coq-8 (Atypical kinase coq-8, mitochondrial), Caenorhabditis elegans

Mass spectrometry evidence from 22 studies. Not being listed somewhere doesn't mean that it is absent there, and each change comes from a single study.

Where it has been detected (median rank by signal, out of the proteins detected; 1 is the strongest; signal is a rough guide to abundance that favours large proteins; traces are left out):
- young adult | rank 1400 of 5200 (2 studies, 810 to 2000)
- L4 larva | rank 1900 of 6000 (1 study)
- larva | rank 1500 of 3300 (1 study)
- whole animal | rank 1900 of 5000 (3 studies, 1400 to 2000)
- dauer larva | rank 1600 of 3100 (1 study)
- intestine | rank 1400 of 2100 (1 study)
- whole organism | rank 2100 of 4100 (6 studies, 1800 to 2400)
- gravid adult | rank 1900 of 3400 (1 study)
- whole body | rank 2400 of 5200 (6 studies, 1600 to 3400)
- gonad | rank 1800 of 2700 (1 study)

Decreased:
- added Sip1 vs no added chaperone, in soluble fraction of lysate from non-synchronized hsp-17 deletion Caenorhabditis elegans heated at 37 °C: quantified only in lysate alone (n=4)
- day 5 vs day 1 of adulthood, wild type, in whole adult C. elegans worms: 2.3x (n=4)
- daf-2(e1370) vs wild type, both at day 15 of adulthood, in whole adult C. elegans worms: 3.9x (n=4)

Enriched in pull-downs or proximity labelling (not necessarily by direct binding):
- GCN-1 pull-down vs N2 control, in GFP-Trap pull-downs from Caenorhabditis elegans: quantified only in GCN-1 IP (n=3)

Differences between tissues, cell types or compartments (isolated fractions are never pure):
- gonad vs intestine, single-worm tissue, in Caenorhabditis elegans: 3.6x lower (n=6)
- gonad vs intestine, tissue pooled from five worms, in Caenorhabditis elegans: 5x lower (n=4)